Title: Sus scrofa acetyl-CoA acetyltransferase, mitochondrial isoform X1 (XP_005667358.1)

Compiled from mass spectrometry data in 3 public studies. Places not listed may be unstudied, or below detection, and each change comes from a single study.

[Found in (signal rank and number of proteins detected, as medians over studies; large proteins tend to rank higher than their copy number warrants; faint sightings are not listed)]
heart — #150 of 1300 (2 studies)
skeletal muscle (thigh) — #250 of 1700 (1 study)
skeletal muscle (upper arm) — #240 of 1600 (1 study)
skeletal muscle — #260 of 1800 (2 studies, 160 to 360)
triceps brachii muscle — #260 of 950 (1 study)
biceps femoris muscle — #260 of 910 (1 study)
muscle satellite cells — #540 of 2700 (1 study)

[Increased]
satellite cells isolated from skeletal muscle of 3-day-old pigs and expanded in culture | differentiated vs proliferating, DMD | 3-fold (n=4)

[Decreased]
skeletal muscle of domestic pigs | DMD exon 52 deletion vs wild type, younger than 1 week | 1.9-fold (n=4)